== PLCB3 (1-phosphatidylinositol 4,5-bisphosphate phosphodiesterase), Cavia porcellus ==

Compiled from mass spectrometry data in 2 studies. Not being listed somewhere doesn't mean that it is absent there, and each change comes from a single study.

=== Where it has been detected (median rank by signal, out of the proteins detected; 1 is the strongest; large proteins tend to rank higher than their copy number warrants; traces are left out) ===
- choroid: rank 610 of 6700 (1 study)
- sclera: rank 2800 of 6100 (1 study)

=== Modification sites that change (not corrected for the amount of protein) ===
- S537 phosphorylation (XP_003468206.1): SB p38 inhibitor treatment vs no inhibitor, both in aortic constriction plus isoproterenol heart failure, in left ventricle free wall of guinea pig hearts: 1.4× lower (n=4)